## Proteome of DMSO-treated human MDA-MB-231 triple-negative breast cancer cells in serum-containing medium [1-546 of 7655]

MDA-MB-231 is a widely used human triple-negative breast cancer cell line. It lacks oestrogen, progesterone and HER2 receptors and has mesenchymal-like features. These cells received only the DMSO vehicle as controls in a study of the CDK4/6 inhibitor palbociclib, were grown in medium with fetal bovine serum, and were lysed whole for TMT-labelled proteomics.

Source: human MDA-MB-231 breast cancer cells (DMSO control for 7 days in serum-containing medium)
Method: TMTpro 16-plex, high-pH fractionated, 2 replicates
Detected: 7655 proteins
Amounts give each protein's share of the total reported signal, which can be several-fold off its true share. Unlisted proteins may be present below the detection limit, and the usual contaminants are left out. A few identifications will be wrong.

symbol	description	abundance (ppm)
PLEC	Plectin	6700
AHNAK	Neuroblast differentiation-associated protein AHNAK	5800
VIM	Vimentin	4800
FLNA	Filamin-A	4600
DYNC1H1	Cytoplasmic dynein 1 heavy chain 1	3900
MYH9	Myosin-9	3700
PRKDC	DNA-dependent protein kinase catalytic subunit	3100
NCL	Nucleolin	3000
MKI67	Proliferation marker protein Ki-67	3000
FLNB	Filamin-B	2900
SPTAN1	Spectrin alpha chain, non-erythrocytic 1	2800
GAPDH	Glyceraldehyde-3-phosphate dehydrogenase	2800
NPM1	Nucleophosmin	2500
RRBP1	Ribosome-binding protein 1	2400
EEF1A1	Elongation factor 1-alpha 1	2300
TLN1	Talin-1	2200
HSPA8	Heat shock cognate 71 kDa protein	2200
KTN1	Kinectin	2100
LMNA	Prelamin-A/C	2100
ENO1	Alpha-enolase	2000
SPTBN1	Spectrin beta chain, non-erythrocytic 1	2000
TPR	Nucleoprotein TPR	2000
PKM	Pyruvate kinase PKM	1900
FLNC	Filamin-C	1900
VCL	Vinculin	1900
MYOF	Myoferlin	1900
EEF2	Elongation factor 2	1900
HNRNPU	Heterogeneous nuclear ribonucleoprotein U	1900
H4C1	Histone H4	1900
NOLC1	Nucleolar and coiled-body phosphoprotein 1	1800
HSPA9	Stress-70 protein, mitochondrial	1800
PARP1	Poly [ADP-ribose] polymerase 1	1800
HSP90AA1	Heat shock protein HSP 90-alpha	1800
DDX21	Nucleolar RNA helicase 2	1700
CLTC	Clathrin heavy chain 1	1700
STIP1	Stress-induced-phosphoprotein 1	1700
FASN	Fatty acid synthase	1700
GCN1	Stalled ribosome sensor GCN1	1700
MACF1	Microtubule-actin cross-linking factor 1, isoforms 1/2/3/4/5	1600
HNRNPM	Heterogeneous nuclear ribonucleoprotein M	1600
HSPD1	60 kDa heat shock protein, mitochondrial	1600
CCT5	T-complex protein 1 subunit epsilon	1600
CCT8	T-complex protein 1 subunit theta	1600
HSPA4	Heat shock 70 kDa protein 4	1600
XRCC6	X-ray repair cross-complementing protein 6	1600
EIF3A	Eukaryotic translation initiation factor 3 subunit A	1600
VCP	Transitional endoplasmic reticulum ATPase	1600
LDHA	L-lactate dehydrogenase A chain	1500
NUMA1	Nuclear mitotic apparatus protein 1	1500
CSE1L	Exportin-2	1500
LRPPRC	Leucine-rich PPR motif-containing protein, mitochondrial	1500
ANXA2	Annexin A2	1500
SNRNP200	U5 small nuclear ribonucleoprotein 200 kDa helicase	1500
HSPA5	Endoplasmic reticulum chaperone BiP	1400
ACTN4	Alpha-actinin-4	1400
PRPF8	Pre-mRNA-processing-splicing factor 8	1400
CKAP5	Cytoskeleton-associated protein 5	1400
HNRNPC	Heterogeneous nuclear ribonucleoproteins C1/C2	1400
CCT7	T-complex protein 1 subunit eta	1400
HSP90B1	Endoplasmin	1400
TOP2A	DNA topoisomerase 2-alpha	1400
HNRNPA2B1	Heterogeneous nuclear ribonucleoproteins A2/B1	1400
CALR	Calreticulin	1300
EIF4G1	Eukaryotic translation initiation factor 4 gamma 1	1300
PSMD2	26S proteasome non-ATPase regulatory subunit 2	1300
TCOF1	Treacle protein	1300
NUDC	Nuclear migration protein nudC	1300
RPL3	Large ribosomal subunit protein uL3	1300
EPRS1	Bifunctional glutamate/proline--tRNA ligase	1300
DST	Dystonin	1300
MAP4	Microtubule-associated protein 4	1200
EEF1G	Elongation factor 1-gamma	1200
KHSRP	Far upstream element-binding protein 2	1200
IQGAP1	Ras GTPase-activating-like protein IQGAP1	1200
HSPH1	Heat shock protein 105 kDa	1200
DHX9	ATP-dependent RNA helicase A	1200
IPO5	Importin-5	1200
CCT3	T-complex protein 1 subunit gamma	1200
KIF5B	Kinesin-1 heavy chain	1200
ANLN	Anillin	1200
HSP90AB1	Heat shock protein HSP 90-beta	1200
SFPQ	Splicing factor, proline- and glutamine-rich	1200
PRRC2C	Protein PRRC2C	1200
SMC1A	Structural maintenance of chromosomes protein 1A	1200
P4HB	Protein disulfide-isomerase	1100
EIF5B	Eukaryotic translation initiation factor 5B	1100
SERBP1	SERPINE1 mRNA-binding protein 1	1100
XRCC5	X-ray repair cross-complementing protein 5	1100
MTHFD1	C-1-tetrahydrofolate synthase, cytoplasmic	1100
DNMT1	DNA (cytosine-5)-methyltransferase 1	1100
CFL1	Cofilin-1	1100
TOP1	DNA topoisomerase 1	1100
LMNB1	Lamin-B1	1100
SMC3	Structural maintenance of chromosomes protein 3	1100
MATR3	Matrin-3	1100
CCT6A	T-complex protein 1 subunit zeta	1100
SUPT16H	FACT complex subunit SPT16	1100
NASP	Nuclear autoantigenic sperm protein	1100
CANX	Calnexin	1100
ANXA5	Annexin A5	1100
RPS3A	Small ribosomal subunit protein eS1	1100
DDX5	Probable ATP-dependent RNA helicase DDX5	1100
RACK1	Small ribosomal subunit protein RACK1	1100
PPIA	Peptidyl-prolyl cis-trans isomerase A	1100
YWHAE	14-3-3 protein epsilon	1100
HNRNPK	Heterogeneous nuclear ribonucleoprotein K	1000
CCT4	T-complex protein 1 subunit delta	1000
TARS1	Threonine--tRNA ligase 1, cytoplasmic	1000
EIF4G2	Eukaryotic translation initiation factor 4 gamma 2	1000
TCP1	T-complex protein 1 subunit alpha	1000
PA2G4	Proliferation-associated protein 2G4	1000
CORO1C	Coronin-1C	1000
KRT8	Keratin, type II cytoskeletal 8	1000
CAD	Multifunctional protein CAD	1000
PDCD6IP	Programmed cell death 6-interacting protein	1000
ACTB	Actin, cytoplasmic 1	1000
PFN1	Profilin-1	1000
ANXA6	Annexin A6	990
EIF3CL	Eukaryotic translation initiation factor 3 subunit C-like protein	980
ATP5F1A	ATP synthase F(1) complex subunit alpha, mitochondrial	980
RANBP2	E3 SUMO-protein ligase RanBP2	970
KRT18	Keratin, type I cytoskeletal 18	970
TFRC	Transferrin receptor protein 1	960
ACLY	ATP-citrate synthase	960
PGK1	Phosphoglycerate kinase 1	960
DEK	Protein DEK	960
KPNB1	Importin subunit beta-1	960
ACTN1	Alpha-actinin-1	960
PLS3	Plastin-3	950
SMC2	Structural maintenance of chromosomes protein 2	940
RPL4	Large ribosomal subunit protein uL4	940
MSN	Moesin	930
EIF3B	Eukaryotic translation initiation factor 3 subunit B	930
PABPC1	Polyadenylate-binding protein 1	930
RPL6	Large ribosomal subunit protein eL6	900
RPS3	Small ribosomal subunit protein uS3	900
LARS1	Leucine--tRNA ligase, cytoplasmic	900
EEA1	Early endosome antigen 1	900
TPI1	Triosephosphate isomerase	900
HUWE1	E3 ubiquitin-protein ligase HUWE1	890
NUP93	Nuclear pore complex protein Nup93	890
HYOU1	Hypoxia up-regulated protein 1	880
UTRN	Utrophin	880
ALDOA	Fructose-bisphosphate aldolase A	870
TRIM28	Transcription intermediary factor 1-beta	870
ILF3	Interleukin enhancer-binding factor 3	870
ATP2A2	Sarcoplasmic/endoplasmic reticulum calcium ATPase 2	860
DDX46	Probable ATP-dependent RNA helicase DDX46	850
ANXA1	Annexin A1	850
IMPDH2	Inosine-5'-monophosphate dehydrogenase 2	850
RPS4X	Small ribosomal subunit protein eS4, X isoform	840
H1-4	Histone H1.4	840
XPO1	Exportin-1	840
CAP1	Adenylyl cyclase-associated protein 1	840
MAP1B	Microtubule-associated protein 1B	840
RPL7	Large ribosomal subunit protein uL30	840
DDX3X	ATP-dependent RNA helicase DDX3X	830
HNRNPA1	Heterogeneous nuclear ribonucleoprotein A1	830
STMN1	Stathmin	830
EZR	Ezrin	830
EPB41L2	Band 4.1-like protein 2	820
IMMT	MICOS complex subunit MIC60	820
YWHAZ	14-3-3 protein zeta/delta	820
AARS1	Alanine--tRNA ligase, cytoplasmic	820
DIAPH1	Protein diaphanous homolog 1	810
SSB	Lupus La protein	810
GART	Trifunctional purine biosynthetic protein adenosine-3	800
PPP1R12A	Protein phosphatase 1 regulatory subunit 12A	800
H1-2	Histone H1.2	790
TALDO1	Transaldolase	790
UBR4	E3 ubiquitin-protein ligase UBR4	790
LIMA1	LIM domain and actin-binding protein 1	790
NAP1L1	Nucleosome assembly protein 1-like 1	790
SF3B3	Splicing factor 3B subunit 3	790
SF3B1	Splicing factor 3B subunit 1	780
CCT2	T-complex protein 1 subunit beta	780
PCNA	Proliferating cell nuclear antigen	780
PSMC1	26S proteasome regulatory subunit 4	770
PRDX1	Peroxiredoxin-1	770
IGF2R	Cation-independent mannose-6-phosphate receptor	770
TKT	Transketolase	770
MYH10	Myosin-10	770
H3-3A	Histone H3.3	770
HNRNPL	Heterogeneous nuclear ribonucleoprotein L	770
RPS6	Small ribosomal subunit protein eS6	760
RPLP0	Large ribosomal subunit protein uL10	760
RSL1D1	Ribosomal L1 domain-containing protein 1	760
USP14	Ubiquitin carboxyl-terminal hydrolase 14	750
GPI	Glucose-6-phosphate isomerase	750
DDB1	DNA damage-binding protein 1	750
GARS1	Glycine--tRNA ligase	750
MYBBP1A	Myb-binding protein 1A	750
PPM1G	Protein phosphatase 1G	750
SMC4	Structural maintenance of chromosomes protein 4	740
PDIA3	Protein disulfide-isomerase A3	740
WDR1	WD repeat-containing protein 1	740
LDHB	L-lactate dehydrogenase B chain	740
CLIC1	Chloride intracellular channel protein 1	740
LASP1	LIM and SH3 domain protein 1	730
THRAP3	Thyroid hormone receptor-associated protein 3	730
ITGB1	Integrin beta-1	720
CAND1	Cullin-associated NEDD8-dissociated protein 1	720
MDH1	Malate dehydrogenase, cytoplasmic	720
UBAP2L	Ubiquitin-associated protein 2-like	720
SF3B2	Splicing factor 3B subunit 2	720
YARS1	Tyrosine--tRNA ligase, cytoplasmic	720
CALM3	Calmodulin-3	720
PFKP	ATP-dependent 6-phosphofructokinase, platelet type	720
IARS1	Isoleucine--tRNA ligase, cytoplasmic	720
RPL7A	Large ribosomal subunit protein eL8	720
UPF1	Regulator of nonsense transcripts 1	720
CHD4	Chromodomain-helicase-DNA-binding protein 4	710
COPA	Coatomer subunit alpha	710
CSDE1	Cold shock domain-containing protein E1	710
BCAP31	B-cell receptor-associated protein 31	710
MDH2	Malate dehydrogenase, mitochondrial	710
TAGLN2	Transgelin-2	710
RPS2	Small ribosomal subunit protein uS5	700
GOLGA4	Golgin subfamily A member 4	700
RPLP2	Large ribosomal subunit protein P2	700
SLC25A3	Solute carrier family 25 member 3	700
RAD50	DNA repair protein RAD50	700
GMPS	GMP synthase [glutamine-hydrolyzing]	690
UBA1	Ubiquitin-like modifier-activating enzyme 1	690
VDAC1	Non-selective voltage-gated ion channel VDAC1	690
RPS7	Small ribosomal subunit protein eS7	690
ATP1A1	Sodium/potassium-transporting ATPase subunit alpha-1	680
ACIN1	Apoptotic chromatin condensation inducer in the nucleus	680
ROCK2	Rho-associated protein kinase 2	680
EIF5	Eukaryotic translation initiation factor 5	670
GOT2	Aspartate aminotransferase, mitochondrial	670
EEF1D	Elongation factor 1-delta	670
RPL23A	Large ribosomal subunit protein uL23	660
RARS1	Arginine--tRNA ligase, cytoplasmic	660
COPB1	Coatomer subunit beta	660
QARS1	Glutamine--tRNA ligase	660
LMNB2	Lamin-B2	660
HDLBP	Vigilin	660
DHX15	ATP-dependent RNA helicase DHX15	660
PDIA4	Protein disulfide-isomerase A4	650
SSRP1	FACT complex subunit SSRP1	650
VARS1	Valine--tRNA ligase	650
SYNCRIP	Heterogeneous nuclear ribonucleoprotein Q	650
NAA15	N-alpha-acetyltransferase 15, NatA auxiliary subunit	640
PSMC3	26S proteasome regulatory subunit 6A	640
RPL5	Large ribosomal subunit protein uL18	640
ZNF185	Zinc finger protein 185	640
KIF11	Kinesin-like protein KIF11	640
MSH6	DNA mismatch repair protein Msh6	640
LMO7	LIM domain only protein 7	640
UTP20	Small subunit processome component 20 homolog	640
RPS18	Small ribosomal subunit protein uS13	630
RANGAP1	Ran GTPase-activating protein 1	630
EIF4A3	Eukaryotic initiation factor 4A-III	630
ECPAS	Proteasome adapter and scaffold protein ECM29	630
NONO	Non-POU domain-containing octamer-binding protein	630
GANAB	Neutral alpha-glucosidase AB	630
AHCY	Adenosylhomocysteinase	630
HDGF	Hepatoma-derived growth factor	630
PUF60	Poly(U)-binding-splicing factor PUF60	620
SND1	Staphylococcal nuclease domain-containing protein 1	620
SRRT	Serrate RNA effector molecule homolog	620
TOMM70	Mitochondrial import receptor subunit TOM70	620
SF3A1	Splicing factor 3A subunit 1	620
NAMPT	Nicotinamide phosphoribosyltransferase	620
ARCN1	Coatomer subunit delta	620
RPA1	Replication protein A 70 kDa DNA-binding subunit	610
MCM3	DNA replication licensing factor MCM3	610
NUP153	Nuclear pore complex protein Nup153	610
TPP2	Tripeptidyl-peptidase 2	610
HTATSF1	17S U2 SnRNP complex component HTATSF1	610
PSMD1	26S proteasome non-ATPase regulatory subunit 1	610
HNRNPD	Heterogeneous nuclear ribonucleoprotein D0	610
NSUN2	RNA cytosine C(5)-methyltransferase NSUN2	610
RUVBL2	RuvB-like 2	610
RPL24	Large ribosomal subunit protein eL24	600
RRP12	RRP12-like protein	600
EIF2S2	Eukaryotic translation initiation factor 2 subunit 2	600
XRN2	5'-3' exoribonuclease 2	600
RBM25	RNA-binding protein 25	600
FH	Fumarate hydratase, mitochondrial	600
RPS19	Small ribosomal subunit protein eS19	600
EGFR	Epidermal growth factor receptor	600
HNRNPUL2	Heterogeneous nuclear ribonucleoprotein U-like protein 2	600
CD44	CD44 antigen	590
RPL28	Large ribosomal subunit protein eL28	590
CLIP1	CAP-Gly domain-containing linker protein 1	590
VBP1	Prefoldin subunit 3	590
LGALS1	Galectin-1	590
HADHA	Trifunctional enzyme subunit alpha, mitochondrial	590
RNH1	Ribonuclease inhibitor	590
G3BP1	Ras GTPase-activating protein-binding protein 1	590
EFTUD2	116 kDa U5 small nuclear ribonucleoprotein component	590
UAP1	UDP-N-acetylhexosamine pyrophosphorylase	590
RPS16	Small ribosomal subunit protein uS9	590
PHB2	Prohibitin-2	590
RPL10A	Large ribosomal subunit protein uL1	580
VDAC2	Non-selective voltage-gated ion channel VDAC2	580
CAPRIN1	Caprin-1	580
MSH2	DNA mismatch repair protein Msh2	580
LRRC59	Leucine-rich repeat-containing protein 59	580
RPS9	Small ribosomal subunit protein uS4	580
DHX30	ATP-dependent RNA helicase DHX30	580
RAN	GTP-binding nuclear protein Ran	580
PAICS	Bifunctional phosphoribosylaminoimidazole carboxylase/phosphoribosylaminoimidazole succinocarboxamide synthetase	580
NCAPD2	Condensin complex subunit 1	580
RPL13	Large ribosomal subunit protein eL13	580
KPNA2	Importin subunit alpha-1	570
CCAR2	Cell cycle and apoptosis regulator protein 2	570
GDI2	Rab GDP dissociation inhibitor beta	570
HSPE1	10 kDa heat shock protein, mitochondrial	570
DDX1	ATP-dependent RNA helicase DDX1	570
PGAM1	Phosphoglycerate mutase 1	570
GOLGB1	Golgin subfamily B member 1	570
PDCD11	Protein RRP5 homolog	570
HMGB1	High mobility group protein B1	570
EIF3I	Eukaryotic translation initiation factor 3 subunit I	570
RPL18	Large ribosomal subunit protein eL18	570
NAT10	RNA cytidine acetyltransferase	570
TXLNA	Alpha-taxilin	570
PRKCSH	Glucosidase 2 subunit beta	570
CAST	Calpastatin	570
COPG1	Coatomer subunit gamma-1	570
DCTN1	Dynactin subunit 1	570
PNN	Pinin	560
ATIC	Bifunctional purine biosynthesis protein ATIC	560
HSPA4L	Heat shock 70 kDa protein 4L	560
SEPTIN9	Septin-9	560
SLC25A24	Mitochondrial adenyl nucleotide antiporter SLC25A24	560
XPO5	Exportin-5	560
FUBP1	Far upstream element-binding protein 1	560
GTPBP4	GTP-binding protein 4	560
HSPA1B	Heat shock 70 kDa protein 1B	560
SLK	STE20-like serine/threonine-protein kinase	550
ABCF1	ATP-binding cassette sub-family F member 1	550
RPL12	Large ribosomal subunit protein uL11	550
HK1	Hexokinase-1	550
ILF2	Interleukin enhancer-binding factor 2	550
DARS1	Aspartate--tRNA ligase, cytoplasmic	550
RPL17	Large ribosomal subunit protein uL22	550
ABCF2	ATP-binding cassette sub-family F member 2	550
RPN1	Dolichyl-diphosphooligosaccharide--protein glycosyltransferase subunit 1	550
COPB2	Coatomer subunit beta'	550
RPL8	Large ribosomal subunit protein uL2	540
NUDCD1	NudC domain-containing protein 1	540
CAPN2	Calpain-2 catalytic subunit	540
MCM4	DNA replication licensing factor MCM4	540
SLC3A2	Amino acid transporter heavy chain SLC3A2	540
EIF4A1	Eukaryotic initiation factor 4A-I	540
EIF3L	Eukaryotic translation initiation factor 3 subunit L	540
RPL23	Large ribosomal subunit protein uL14	540
DDX18	ATP-dependent RNA helicase DDX18	540
PPIB	Peptidyl-prolyl cis-trans isomerase B	540
CKAP4	Cytoskeleton-associated protein 4	540
BASP1	Brain acid soluble protein 1	540
PSMD11	26S proteasome non-ATPase regulatory subunit 11	530
SRP68	Signal recognition particle subunit SRP68	530
PHB1	Prohibitin 1	530
MCM2	DNA replication licensing factor MCM2	530
PABPC4	Polyadenylate-binding protein 4	530
OLA1	Obg-like ATPase 1	530
EIF3G	Eukaryotic translation initiation factor 3 subunit G	530
MCM6	DNA replication licensing factor MCM6	530
WDHD1	WD repeat and HMG-box DNA-binding protein 1	530
PRPF6	Pre-mRNA-processing factor 6	530
MARCKS	Myristoylated alanine-rich C-kinase substrate	530
GTF2F1	General transcription factor IIF subunit 1	530
KARS1	Lysine--tRNA ligase	530
S100A6	Protein S100-A6	530
PSMC2	26S proteasome regulatory subunit 7	530
NOP58	Nucleolar protein 58	520
PGM1	Phosphoglucomutase-1	520
SON	Protein SON	520
ABCE1	ATP-binding cassette sub-family E member 1	520
DNAJA1	DnaJ homolog subfamily A member 1	520
RPS10	Small ribosomal subunit protein eS10	520
SHMT2	Serine hydroxymethyltransferase, mitochondrial	520
PSMD12	26S proteasome non-ATPase regulatory subunit 12	520
SMARCA5	SWI/SNF-related matrix-associated actin-dependent regulator of chromatin subfamily A member 5	510
ITGA6	Integrin alpha-6	510
TPT1	Translationally-controlled tumor protein	510
RPS13	Small ribosomal subunit protein uS15	510
PSMD3	26S proteasome non-ATPase regulatory subunit 3	510
TPM4	Tropomyosin alpha-4 chain	510
ATP5F1B	ATP synthase F(1) complex subunit beta, mitochondrial	510
FUS	RNA-binding protein FUS	510
PDLIM5	PDZ and LIM domain protein 5	510
ZNF638	Zinc finger protein 638	500
RUVBL1	RuvB-like 1	500
ANXA3	Annexin A3	500
RRM1	Ribonucleoside-diphosphate reductase large subunit	500
PSMD13	26S proteasome non-ATPase regulatory subunit 13	500
RPS8	Small ribosomal subunit protein eS8	500
PSMC6	26S proteasome regulatory subunit 10B	500
IPO7	Importin-7	500
EDF1	Endothelial differentiation-related factor 1	500
GTF2I	General transcription factor II-I	500
TGM2	Protein-glutamine gamma-glutamyltransferase 2	490
AP3B1	AP-3 complex subunit beta-1	490
RPSA	Small ribosomal subunit protein uS2	490
PPID	Peptidyl-prolyl cis-trans isomerase D	490
LAP3	Cytosol aminopeptidase	490
SEPTIN7	Septin-7	490
THOC2	THO complex subunit 2	490
EIF3H	Eukaryotic translation initiation factor 3 subunit H	490
EEF1B2	Elongation factor 1-beta	490
ADAR	Double-stranded RNA-specific adenosine deaminase	490
DNAJB1	DnaJ homolog subfamily B member 1	490
MAT2A	S-adenosylmethionine synthase isoform type-2	480
MYO1C	Unconventional myosin-Ic	480
CDK1	Cyclin-dependent kinase 1	480
CENPF	Centromere protein F	480
MARS1	Methionine--tRNA ligase, cytoplasmic	480
PSPC1	Paraspeckle component 1	480
EIF2S1	Eukaryotic translation initiation factor 2 subunit 1	480
CUL4B	Cullin-4B	480
PSIP1	PC4 and SFRS1-interacting protein	480
ARHGAP29	Rho GTPase-activating protein 29	480
NOP2	28S rRNA (cytosine(4447)-C(5))-methyltransferase	480
PRPF3	U4/U6 small nuclear ribonucleoprotein Prp3	480
SRRM2	Serine/arginine repetitive matrix protein 2	480
HNRNPR	Heterogeneous nuclear ribonucleoprotein R	480
NUP205	Nuclear pore complex protein Nup205	480
GEMIN5	Gem-associated protein 5	480
KRT7	Keratin, type II cytoskeletal 7	470
SMCHD1	Structural maintenance of chromosomes flexible hinge domain-containing protein 1	470
RPL34	Large ribosomal subunit protein eL34	470
PPA1	Inorganic pyrophosphatase	470
MDN1	Midasin	470
GNL2	Nucleolar GTP-binding protein 2	470
HCFC1	Host cell factor 1	470
LTA4H	Leukotriene A-4 hydrolase	470
BZW1	eIF5-mimic protein 2	470
RBM28	RNA-binding protein 28	470
DNAJC7	DnaJ homolog subfamily C member 7	470
PTPN11	Tyrosine-protein phosphatase non-receptor type 11	470
HEATR1	HEAT repeat-containing protein 1	470
LYAR	Cell growth-regulating nucleolar protein	470
PSME1	Proteasome activator complex subunit 1	470
RPL19	Large ribosomal subunit protein eL19	470
NSF	Vesicle-fusing ATPase	470
SAFB	Scaffold attachment factor B1	470
DLGAP5	Disks large-associated protein 5	460
SUGT1	Protein SGT1 homolog	460
PPP2R1A	Serine/threonine-protein phosphatase 2A 65 kDa regulatory subunit A alpha isoform	460
GSTO1	Glutathione S-transferase omega-1	460
NIBAN2	Protein Niban 2	460
CEP170	Centrosomal protein of 170 kDa	460
FERMT2	Fermitin family homolog 2	460
SET	Protein SET	460
CNOT1	CCR4-NOT transcription complex subunit 1	460
RPS11	Small ribosomal subunit protein uS17	460
EIF2A	Eukaryotic translation initiation factor 2A	460
DDX27	Probable ATP-dependent RNA helicase DDX27	460
NUP98	Nuclear pore complex protein Nup98-Nup96	460
ZFR	Zinc finger RNA-binding protein	460
ACSL4	Long-chain-fatty-acid--CoA ligase 4	460
BCLAF1	Bcl-2-associated transcription factor 1	460
HNRNPDL	Heterogeneous nuclear ribonucleoprotein D-like	450
UBTF	Nucleolar transcription factor 1	450
SRP54	Signal recognition particle subunit SRP54	450
NPEPPS	Puromycin-sensitive aminopeptidase	450
SUB1	Activated RNA polymerase II transcriptional coactivator p15	450
TIMM44	Mitochondrial import inner membrane translocase subunit TIM44	450
FXR1	RNA-binding protein FXR1	450
KRT19	Keratin, type I cytoskeletal 19	450
TRIP11	Thyroid receptor-interacting protein 11	450
RAB7A	Ras-related protein Rab-7a	450
RPL10	Large ribosomal subunit protein uL16	450
TXNDC5	Thioredoxin domain-containing protein 5	450
AFG3L2	Mitochondrial inner membrane m-AAA protease component AFG3L2	450
BRD4	Bromodomain-containing protein 4	450
SRP72	Signal recognition particle subunit SRP72	450
SMARCC1	SWI/SNF complex subunit SMARCC1	450
FLII	Protein flightless-1 homolog	450
TMPO	Lamina-associated polypeptide 2, isoform alpha	450
TUFM	Elongation factor Tu, mitochondrial	440
ACO1	Cytoplasmic aconitate hydratase	440
HP1BP3	Heterochromatin protein 1-binding protein 3	440
SRSF1	Serine/arginine-rich splicing factor 1	440
EIF3E	Eukaryotic translation initiation factor 3 subunit E	440
VPS35	Vacuolar protein sorting-associated protein 35	440
PYGB	Glycogen phosphorylase, brain form	440
RPS12	Small ribosomal subunit protein eS12	440
HARS1	Histidine--tRNA ligase, cytoplasmic	440
DNAJC9	DnaJ homolog subfamily C member 9	440
TXN	Thioredoxin	440
ITPR3	Inositol 1,4,5-trisphosphate-gated calcium channel ITPR3	440
SWAP70	Switch-associated protein 70	440
MTHFD1L	Monofunctional C1-tetrahydrofolate synthase, mitochondrial	440
MAP7D3	MAP7 domain-containing protein 3	440
BOD1L1	Biorientation of chromosomes in cell division protein 1-like 1	440
FTSJ3	pre-rRNA 2'-O-ribose RNA methyltransferase FTSJ3	430
PRMT1	Protein arginine N-methyltransferase 1	430
CDC37	Hsp90 co-chaperone Cdc37	430
MYO6	Unconventional myosin-VI	430
HNRNPAB	Heterogeneous nuclear ribonucleoprotein A/B	430
PRPF40A	Pre-mRNA-processing factor 40 homolog A	430
HNRNPUL1	Heterogeneous nuclear ribonucleoprotein U-like protein 1	430
MACROH2A1	Core histone macro-H2A.1	430
HMGA1	High mobility group protein HMG-I/HMG-Y	430
SART3	Spliceosome associated factor 3, U4/U6 recycling protein	430
SF3A3	Splicing factor 3A subunit 3	430
EIF4B	Eukaryotic translation initiation factor 4B	430
CARS1	Cysteine--tRNA ligase, cytoplasmic	430
HK2	Hexokinase-2	430
LUZP1	Leucine zipper protein 1	430
RDX	Radixin	430
PSMA7	Proteasome subunit alpha type-7	430
RPL11	Large ribosomal subunit protein uL5	430
OGDH	2-oxoglutarate dehydrogenase complex component E1	430
RPL21	Large ribosomal subunit protein eL21	430
SLTM	SAFB-like transcription modulator	430
MTREX	Exosome RNA helicase MTR4	430
RPS15A	Small ribosomal subunit protein uS8	430
TPX2	Targeting protein for Xklp2	420
ESYT1	Extended synaptotagmin-1	420
PRMT5	Protein arginine N-methyltransferase 5	420
ACTR3	Actin-related protein 3	420
ALCAM	CD166 antigen	420
RALY	RNA-binding protein Raly	420
AHSA1	Activator of 90 kDa heat shock protein ATPase homolog 1	420
STRAP	Serine-threonine kinase receptor-associated protein	420
PCBP1	Poly(rC)-binding protein 1	420
EHD1	EH domain-containing protein 1	420
CTNNA1	Catenin alpha-1	420
ZC3H15	Zinc finger CCCH domain-containing protein 15	420
PSMC5	26S proteasome regulatory subunit 8	420
RTCB	RNA-splicing ligase RtcB homolog	420
UBE2M	NEDD8-conjugating enzyme Ubc12	420
PRDX6	Peroxiredoxin-6	420
HNRNPA3	Heterogeneous nuclear ribonucleoprotein A3	420
EIF3M	Eukaryotic translation initiation factor 3 subunit M	420
RPS25	Small ribosomal subunit protein eS25	420
SEPTIN2	Septin-2	410
ALDH18A1	Delta-1-pyrroline-5-carboxylate synthase	410
MYO1B	Unconventional myosin-Ib	410
PDIA6	Protein disulfide-isomerase A6	410
TOMM34	Mitochondrial import receptor subunit TOM34	410
TJP2	Tight junction protein 2	410
PRDX3	Thioredoxin-dependent peroxide reductase, mitochondrial	410
GLUD1	Glutamate dehydrogenase 1, mitochondrial	410
EIF2S3	Eukaryotic translation initiation factor 2 subunit 3	410
CACYBP	Calcyclin-binding protein	410
VAPA	Vesicle-associated membrane protein-associated protein A	400
UBA6	Ubiquitin-like modifier-activating enzyme 6	400

Large cytoskeletal scaffolds such as plectin, AHNAK, vimentin and filamins rank highest, which fits the mesenchymal character of this line. The proliferation marker Ki-67 ranks among the most abundant proteins, as expected for a rapidly dividing culture.